## Library-matched metabolites in cultured environmental isolates of Epicoccum nigrum

Epicoccum nigrum is a ubiquitous pigmented mould found on plants and in soil, studied for its rich secondary metabolism. Environmental isolates from the Geneva region and Haute-Savoie were grown in culture and profiled by reversed-phase liquid chromatography and high-resolution tandem mass spectrometry. Compounds were named by matching fragment spectra against reference libraries.

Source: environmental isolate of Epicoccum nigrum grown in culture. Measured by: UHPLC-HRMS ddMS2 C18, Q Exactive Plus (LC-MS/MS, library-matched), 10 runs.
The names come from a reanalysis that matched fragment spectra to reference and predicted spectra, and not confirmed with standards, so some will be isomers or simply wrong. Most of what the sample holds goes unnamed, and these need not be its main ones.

| molecule | runs seen in |
| --- | --- |
| Guanine | 10/10 |
| 8-Hydroxy-8-(3-octyloxiran-2-yl)octanoic acid | 5/10 |
| N,N'-Diacetylputrescine | 3/10 |

Besides guanine and the acetylated polyamine N,N'-diacetylputrescine, the matches include an epoxy hydroxy C18 fatty acid, an oxylipin.